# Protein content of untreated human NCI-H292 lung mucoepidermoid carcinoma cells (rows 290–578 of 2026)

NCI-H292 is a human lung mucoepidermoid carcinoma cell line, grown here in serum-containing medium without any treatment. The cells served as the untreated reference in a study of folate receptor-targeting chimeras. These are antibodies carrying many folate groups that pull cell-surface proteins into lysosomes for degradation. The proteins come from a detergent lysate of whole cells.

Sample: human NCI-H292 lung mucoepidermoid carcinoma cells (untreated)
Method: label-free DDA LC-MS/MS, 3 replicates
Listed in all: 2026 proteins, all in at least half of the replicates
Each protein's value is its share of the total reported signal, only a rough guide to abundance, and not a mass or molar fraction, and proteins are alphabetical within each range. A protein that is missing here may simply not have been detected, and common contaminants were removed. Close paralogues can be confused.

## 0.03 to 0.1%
Alanine--tRNA ligase, cytoplasmic (AARS1) [P49588]
ATP-citrate synthase (ACLY) [P53396]
Low molecular weight phosphotyrosine protein phosphatase (ACP1) [P24666]
Medium-chain acyl-CoA ligase ACSF2, mitochondrial (ACSF2) [Q96CM8]
Alpha-actinin-1 (ACTN1) [P12814]
Alpha-actinin-4 (ACTN4) [O43707]
Aminoacylase-1 (ACY1) [Q03154]
Mitochondrial inner membrane m-AAA protease component AFG3L2 (AFG3L2) [Q9Y4W6]
Adenylate kinase 2, mitochondrial (AK2) [P54819]
GTP:AMP phosphotransferase AK3, mitochondrial (AK3) [Q9UIJ7]
Delta-1-pyrroline-5-carboxylate synthase (ALDH18A1) [P54886]
Aldehyde dehydrogenase family 3 member A2 (ALDH3A2) [P51648]
Fructose-bisphosphate aldolase C (ALDOC) [P09972]
Annexin A7 (ANXA7) [P20073]
DNA repair nuclease/redox regulator APEX1 (APEX1) [P27695]
Apoptosis inhibitor 5 (API5) [Q9BZZ5]
Coatomer subunit delta (ARCN1) [P48444]
ADP-ribosylation factor 3 (ARF3/ARF1) [P61204]
Rho GTPase-activating protein 1 (ARHGAP1) [Q07960]
Rho GDP-dissociation inhibitor 1 (ARHGDIA) [P52565]
PRA1 family protein 3 (ARL6IP5) [O75915]
Actin-related protein 2/3 complex subunit 2 (ARPC2) [O15144]
Actin-related protein 2/3 complex subunit 4 (ARPC4) [P59998]
Argininosuccinate synthase (ASS1) [P00966]
ATP synthase F(1) complex subunit gamma, mitochondrial (ATP5F1C) [P36542]
ATP synthase peripheral stalk subunit b, mitochondrial (ATP5PB) [P24539]
ATP synthase peripheral stalk subunit F6, mitochondrial (ATP5PF) [P18859]
Basal cell adhesion molecule (BCAM) [P50895]
D-beta-hydroxybutyrate dehydrogenase, mitochondrial (BDH1) [Q02338]
Biliverdin reductase A (BLVRA) [P53004]
eIF5-mimic protein 2 (BZW1) [Q7L1Q6]
Complement component 1 Q subcomponent-binding protein, mitochondrial (C1QBP) [Q07021]
Calcyclin-binding protein (CACYBP) [Q9HB71]
Multifunctional protein CAD (CAD) [P27708]
Adenylyl cyclase-associated protein 1 (CAP1) [Q01518]
T-complex protein 1 subunit epsilon (CCT5) [P48643]
T-complex protein 1 subunit zeta (CCT6A) [P40227]
CD59 glycoprotein (CD59) [P13987]
Creatine kinase U-type, mitochondrial (CKMT1A) [P12532]
Bifunctional coenzyme A synthase (COASY) [Q13057]
Coatomer subunit gamma-1 (COPG1) [Q9Y678]
Coronin-1B (CORO1B) [Q9BR76]
Coactosin-like protein (COTL1) [Q14019]
Cytochrome c oxidase subunit 4 isoform 1, mitochondrial (COX4I1) [P13073]
Copine-1 (CPNE1) [Q99829]
Carnitine O-palmitoyltransferase 1, liver isoform (CPT1A) [P50416]
Carnitine O-palmitoyltransferase 2, mitochondrial (CPT2) [P23786]
Dipeptidyl peptidase 1 (CTSC) [P53634]
Src substrate cortactin (CTTN) [Q14247]
Cytochrome c (CYCS) [P99999]
m7GpppX diphosphatase (DCPS) [Q96C86]
Probable ATP-dependent RNA helicase DDX17 (DDX17) [Q92841]
Nucleolar RNA helicase 2 (DDX21) [Q9NR30]
Spliceosome RNA helicase DDX39B (DDX39B) [Q13838]
ATP-dependent RNA helicase DDX3X (DDX3X) [O00571]
Probable ATP-dependent RNA helicase DDX5 (DDX5) [P17844]
ATP-dependent RNA helicase DHX15 (DHX15) [O43143]
Dihydrolipoyllysine-residue acetyltransferase component of pyruvate dehydrogenase complex, mitochondrial (DLAT) [P10515]
Dynamin-1-like protein (DNM1L) [O00429]
Enoyl-CoA delta isomerase 1, mitochondrial (ECI1) [P42126]
EH domain-containing protein 1 (EHD1) [Q9H4M9]
Eukaryotic translation initiation factor 2 subunit 1 (EIF2S1) [P05198]
Eukaryotic translation initiation factor 2 subunit 3 (EIF2S3) [P41091]
Eukaryotic translation initiation factor 3 subunit B (EIF3B) [P55884]
Eukaryotic translation initiation factor 3 subunit C-like protein (EIF3CL/EIF3C) [B5ME19]
Eukaryotic translation initiation factor 3 subunit E (EIF3E) [P60228]
Eukaryotic translation initiation factor 4 gamma 1 (EIF4G1) [Q04637]
Eukaryotic translation initiation factor 6 (EIF6) [P56537]
Echinoderm microtubule-associated protein-like 2 (EML2) [O95834]
Band 4.1-like protein 1 (EPB41L1) [Q9H4G0]
Epoxide hydrolase 1 (EPHX1) [P07099]
Epidermal growth factor receptor kinase substrate 8-like protein 2 (EPS8L2) [Q9H6S3]
Endoplasmic reticulum aminopeptidase 1 (ERAP1) [Q9NZ08]
Endoplasmic reticulum metallopeptidase 1 (ERMP1) [Q7Z2K6]
Endoplasmic reticulum resident protein 29 (ERP29) [P30040]
Endoplasmic reticulum resident protein 44 (ERP44) [Q9BS26]
S-formylglutathione hydrolase (ESD) [P10768]
Extended synaptotagmin-1 (ESYT1) [Q9BSJ8]
Extended synaptotagmin-2 (ESYT2) [A0FGR8]
Eukaryotic peptide chain release factor subunit 1 (ETF1) [P62495]
Electron transfer flavoprotein subunit alpha, mitochondrial (ETFA) [P13804]
Persulfide dioxygenase ETHE1, mitochondrial (ETHE1) [O95571]
Ezrin (EZR) [P15311]
Junctional adhesion molecule A (F11R) [Q9Y624]
Phenylalanine--tRNA ligase alpha subunit (FARSA) [Q9Y285]
Phenylalanine--tRNA ligase beta subunit (FARSB) [Q9NSD9]
Flap endonuclease 1 (FEN1) [P39748]
Peptidyl-prolyl cis-trans isomerase FKBP3 (FKBP3) [Q00688]
Peptidyl-prolyl cis-trans isomerase FKBP4 (FKBP4) [Q02790]
Flotillin-1 (FLOT1) [O75955]
RNA-binding protein FUS (FUS) [P35637]
Ras GTPase-activating protein-binding protein 1 (G3BP1) [Q13283]
Glycine--tRNA ligase (GARS1) [P41250]
Stalled ribosome sensor GCN1 (GCN1) [Q92616]
Rab GDP dissociation inhibitor beta (GDI2) [P50395]
Beta-galactosidase (GLB1) [P16278]
Glycine dehydrogenase (decarboxylating), mitochondrial (GLDC) [P23378]
Lactoylglutathione lyase (GLO1) [Q04760]
Guanine nucleotide-binding protein G(I)/G(S)/G(T) subunit beta-2 (GNB2) [P62879]
Glucosamine-6-phosphate deaminase 1 (GNPDA1) [P46926]
Glycerol-3-phosphate dehydrogenase, mitochondrial (GPD2) [P43304]
General transcription factor II-I (GTF2I) [P78347]
Histone H1.4 (H1-4/H1-3/H1-2) [P10412]
Histone H4 (H4C1) [P62805]
3-hydroxyisobutyrate dehydrogenase, mitochondrial (HIBADH) [P31937]
High mobility group protein B1 (HMGB1) [P09429]
Heterogeneous nuclear ribonucleoproteins C1/C2 (HNRNPC) [P07910]
Heterogeneous nuclear ribonucleoprotein D0 (HNRNPD) [Q14103]
Heterogeneous nuclear ribonucleoprotein F (HNRNPF) [P52597]
Heterogeneous nuclear ribonucleoprotein H (HNRNPH1) [P31943]
Heterogeneous nuclear ribonucleoprotein M (HNRNPM) [P52272]
Heterogeneous nuclear ribonucleoprotein R (HNRNPR) [O43390]
Heterogeneous nuclear ribonucleoprotein U-like protein 2 (HNRNPUL2) [Q1KMD3]
Heat shock protein 105 kDa (HSPH1) [Q92598]
E3 ubiquitin-protein ligase HUWE1 (HUWE1) [Q7Z6Z7]
Isoleucine--tRNA ligase, mitochondrial (IARS2) [Q9NSE4]
Isocitrate dehydrogenase [NADP], mitochondrial (IDH2) [P48735]
Isocitrate dehydrogenase [NAD] subunit alpha, mitochondrial (IDH3A) [P50213]
Interleukin-18 (IL18) [Q14116]
Interleukin enhancer-binding factor 2 (ILF2) [Q12905]
MICOS complex subunit MIC60 (IMMT) [Q16891]
Inosine-5'-monophosphate dehydrogenase 2 (IMPDH2) [P12268]
Importin-4 (IPO4) [Q8TEX9]
Integrin alpha-6 (ITGA6) [P23229]
Jupiter microtubule associated homolog 2 (JPT2) [Q9H910]
Kinesin-1 heavy chain (KIF5B) [P33176]
Keratin, type I cytoskeletal 19 (KRT19) [P08727]
Leucine--tRNA ligase, cytoplasmic (LARS1) [Q9P2J5]
Mitochondrial proton/calcium exchanger protein (LETM1) [O95202]
Protein ERGIC-53 (LMAN1) [P49257]
Vesicular integral-membrane protein VIP36 (LMAN2) [Q12907]
Lon protease homolog, mitochondrial (LONP1) [P36776]
Lipopolysaccharide-responsive and beige-like anchor protein (LRBA) [P50851]
Leucine-rich repeat-containing protein 59 (LRRC59) [Q96AG4]
U6 snRNA-associated Sm-like protein LSm3 (LSM3) [P62310]
Leukotriene A-4 hydrolase (LTA4H) [P09960]
Latexin (LXN) [Q9BS40]
Methionine--tRNA ligase, cytoplasmic (MARS1) [P56192]
S-adenosylmethionine synthase isoform type-2 (MAT2A) [P31153]
Methionine adenosyltransferase 2 subunit beta (MAT2B) [Q9NZL9]
Methylcrotonoyl-CoA carboxylase beta chain, mitochondrial (MCCC2) [Q9HCC0]
DNA replication licensing factor MCM2 (MCM2) [P49736]
DNA replication licensing factor MCM3 (MCM3) [P25205]
DNA replication licensing factor MCM5 (MCM5) [P33992]
DNA replication licensing factor MCM7 (MCM7) [P33993]
Large ribosomal subunit protein bL17m (MRPL17) [Q9NRX2]
Major vault protein (MVP) [Q14764]
Myb-binding protein 1A (MYBBP1A) [Q9BQG0]
Nascent polypeptide-associated complex subunit alpha, muscle-specific form (NACA) [E9PAV3]
Nicotinamide phosphoribosyltransferase (NAMPT) [P43490]
Nuclear autoantigenic sperm protein (NASP) [P49321]
Cytochrome c oxidase subunit NDUFA4 (NDUFA4) [O00483]
NADH-ubiquinone oxidoreductase 75 kDa subunit, mitochondrial (NDUFS1) [P28331]
NADH dehydrogenase [ubiquinone] iron-sulfur protein 3, mitochondrial (NDUFS3) [O75489]
Protein Niban 2 (NIBAN2) [Q96TA1]
Protein NipSnap homolog 2 (NIPSNAP2) [O75323]
Nucleoside diphosphate kinase A (NME1) [P15531]
RNA cytosine C(5)-methyltransferase NSUN2 (NSUN2) [Q08J23]
Nucleobindin-1 (NUCB1) [Q02818]
Nuclear mitotic apparatus protein 1 (NUMA1) [Q14980]
Nuclear transport factor 2 (NUTF2) [P61970]
Ubiquitin thioesterase OTUB1 (OTUB1) [Q96FW1]
Succinyl-CoA:3-ketoacid coenzyme A transferase 1, mitochondrial (OXCT1) [P55809]
P62158
Platelet-activating factor acetylhydrolase IB subunit alpha2 (PAFAH1B2) [P68402]
Parkinson disease protein 7 (PARK7) [Q99497]
Pyruvate carboxylase, mitochondrial (PC) [P11498]
Phosphoenolpyruvate carboxykinase [GTP], mitochondrial (PCK2) [Q16822]
Proliferating cell nuclear antigen (PCNA) [P12004]
Programmed cell death 6-interacting protein (PDCD6IP) [Q8WUM4]
ATP-dependent 6-phosphofructokinase, platelet type (PFKP) [Q01813]
Phosphopentomutase (PGM2) [Q96G03]
Membrane-associated progesterone receptor component 2 (PGRMC2) [O15173]
Mitochondrial-processing peptidase subunit beta (PMPCB) [O75439]
Purine nucleoside phosphorylase (PNP) [P00491]
Peroxiredoxin-4 (PRDX4) [Q13162]
Prolyl endopeptidase (PREP) [P48147]
Protein arginine N-methyltransferase 1 (PRMT1) [Q99873]
Pre-mRNA-processing factor 19 (PRPF19) [Q9UMS4]
Pre-mRNA-processing-splicing factor 8 (PRPF8) [Q6P2Q9]
Prosaposin (PSAP) [P07602]
Proteasome subunit alpha type-3 (PSMA3) [P25788]
Proteasome subunit alpha type-4 (PSMA4) [P25789]
Proteasome subunit alpha type-5 (PSMA5) [P28066]
Proteasome subunit alpha type-6 (PSMA6) [P60900]
Proteasome subunit beta type-2 (PSMB2) [P49721]
Proteasome subunit beta type-6 (PSMB6) [P28072]
Proteasome subunit beta type-8 (PSMB8) [P28062]
26S proteasome regulatory subunit 4 (PSMC1) [P62191]
26S proteasome regulatory subunit 6A (PSMC3) [P17980]
26S proteasome regulatory subunit 6B (PSMC4) [P43686]
26S proteasome regulatory subunit 8 (PSMC5) [P62195]
26S proteasome regulatory subunit 10B (PSMC6) [P62333]
26S proteasome non-ATPase regulatory subunit 1 (PSMD1) [Q99460]
26S proteasome non-ATPase regulatory subunit 11 (PSMD11) [O00231]
26S proteasome non-ATPase regulatory subunit 13 (PSMD13) [Q9UNM6]
26S proteasome non-ATPase regulatory subunit 2 (PSMD2) [Q13200]
26S proteasome non-ATPase regulatory subunit 3 (PSMD3) [O43242]
Proteasome activator complex subunit 2 (PSME2) [Q9UL46]
Proteasome activator complex subunit 3 (PSME3) [P61289]
Ras-related protein Rab-6A (RAB6A) [P20340]
Ras-related protein Rab-7a (RAB7A) [P51149]
UV excision repair protein RAD23 homolog B (RAD23B) [P54727]
Ran GTPase-activating protein 1 (RANGAP1) [P46060]
Arginine--tRNA ligase, cytoplasmic (RARS1) [P54136]
Large ribosomal subunit protein uL16 (RPL10) [P27635]
Large ribosomal subunit protein uL5 (RPL11) [P62913]
Large ribosomal subunit protein eL14 (RPL14) [P50914]
Large ribosomal subunit protein eL15 (RPL15) [P61313]
Large ribosomal subunit protein eL20 (RPL18A) [Q02543]
Large ribosomal subunit protein uL14 (RPL23) [P62829]
Large ribosomal subunit protein uL3 (RPL3) [P39023]
Large ribosomal subunit protein eL36 (RPL36) [Q9Y3U8]
Large ribosomal subunit protein uL18 (RPL5) [P46777]
Large ribosomal subunit protein eL8 (RPL7A) [P62424]
Large ribosomal subunit protein uL10 (RPLP0) [P05388]
Large ribosomal subunit protein P1 (RPLP1) [P05386]
Large ribosomal subunit protein P2 (RPLP2) [P05387]
Dolichyl-diphosphooligosaccharide--protein glycosyltransferase subunit 2 (RPN2) [P04844]
Small ribosomal subunit protein eS12 (RPS12) [P25398]
Small ribosomal subunit protein uS11 (RPS14) [P62263]
Small ribosomal subunit protein uS8 (RPS15A) [P62244]
Small ribosomal subunit protein eS19 (RPS19) [P39019]
Small ribosomal subunit protein uS10 (RPS20) [P60866]
Small ribosomal subunit protein eS28 (RPS28) [P62857]
Small ribosomal subunit protein eS6 (RPS6) [P62753]
Small ribosomal subunit protein eS7 (RPS7) [P62081]
Ribosomal L1 domain-containing protein 1 (RSL1D1) [O76021]
RNA transcription, translation and transport factor protein (RTRAF) [Q9Y224]
RuvB-like 1 (RUVBL1) [Q9Y265]
RuvB-like 2 (RUVBL2) [Q9Y230]
Succinate dehydrogenase [ubiquinone] iron-sulfur subunit, mitochondrial (SDHB) [P21912]
Vesicle-trafficking protein SEC22b (SEC22B) [O75396]
Protein transport protein Sec31A (SEC31A) [O94979]
Septin-2 (SEPTIN2) [Q15019]
Serpin B5 (SERPINB5) [P36952]
Protein SET (SET) [Q01105]
Splicing factor 3B subunit 3 (SF3B3) [Q15393]
Sideroflexin-1 (SFXN1) [Q9H9B4]
Mitochondrial adenyl nucleotide antiporter SLC25A24 (SLC25A24) [Q6NUK1]
ADP/ATP translocase 2 (SLC25A5) [P05141]
SRA stem-loop-interacting RNA-binding protein, mitochondrial (SLIRP) [Q9GZT3]
Gamma-synuclein (SNCG) [O76070]
U5 small nuclear ribonucleoprotein 200 kDa helicase (SNRNP200) [O75643]
Small nuclear ribonucleoprotein-associated proteins B and B' (SNRPB) [P14678]
Small nuclear ribonucleoprotein E (SNRPE) [P62304]
Superoxide dismutase [Cu-Zn] (SOD1) [P00441]
Serine/arginine-rich splicing factor 2 (SRSF2) [Q01130]
Serine/arginine-rich splicing factor 6 (SRSF6) [Q13247]
Signal transducer and activator of transcription 1-alpha/beta (STAT1) [P42224]
Stomatin-like protein 2, mitochondrial (STOML2) [Q9UJZ1]
Dolichyl-diphosphooligosaccharide--protein glycosyltransferase subunit STT3A (STT3A) [P46977]
Activated RNA polymerase II transcriptional coactivator p15 (SUB1) [P53999]
Succinate--CoA ligase [ADP/GDP-forming] subunit alpha, mitochondrial (SUCLG1) [P53597]
Succinate--CoA ligase [GDP-forming] subunit beta, mitochondrial (SUCLG2) [Q96I99]
Surfeit locus protein 4 (SURF4) [O15260]
FAST kinase domain-containing protein 4 (TBRG4) [Q969Z0]
T-complex protein 1 subunit alpha (TCP1) [P17987]
Protein THEM6 (THEM6) [Q8WUY1]
Transmembrane emp24 domain-containing protein 9 (TMED9) [Q9BVK6]
Lamina-associated polypeptide 2, isoform alpha (TMPO) [P42166]
Thiol S-methyltransferase TMT1A (TMT1A) [Q9H8H3]
Tumor protein D54 (TPD52L2) [O43399]
Tropomyosin alpha-4 chain (TPM4) [P67936]
Tripeptidyl-peptidase 1 (TPP1) [O14773]
Nucleoprotein TPR (TPR) [P12270]
Tripartite motif-containing protein 29 (TRIM29) [Q14134]
Multifunctional methyltransferase subunit TRM112-like protein (TRMT112) [Q9UI30]
Tubulin beta chain (TUBB) [P07437]
Tubulin beta-4B chain (TUBB4B) [P68371]
Tubulin beta-6 chain (TUBB6) [Q9BUF5]
Thioredoxin domain-containing protein 17 (TXNDC17) [Q9BRA2]
Thioredoxin domain-containing protein 5 (TXNDC5) [Q8NBS9]
Thioredoxin-like protein 1 (TXNL1) [O43396]
Thioredoxin reductase 1, cytoplasmic (TXNRD1) [Q16881]
Ubiquitin-conjugating enzyme E2 variant 1 (UBE2V1) [Q13404]
Cytochrome b-c1 complex subunit 2, mitochondrial (UQCRC2) [P22695]
General vesicular transport factor p115 (USO1) [O60763]
Ubiquitin carboxyl-terminal hydrolase 5 (USP5) [P45974]
Non-selective voltage-gated ion channel VDAC1 (VDAC1) [P21796]
Non-selective voltage-gated ion channel VDAC2 (VDAC2) [P45880]
Vacuolar protein sorting-associated protein 26A (VPS26A) [O75436]
von Willebrand factor A domain-containing protein 8 (VWA8) [A3KMH1]
Exportin-1 (XPO1) [O14980]
Exportin-5 (XPO5) [Q9HAV4]
Y-box-binding protein 1 (YBX1) [P67809]
14-3-3 protein beta/alpha (YWHAB) [P31946]
14-3-3 protein theta (YWHAQ) [P27348]
Zyxin (ZYX) [Q15942]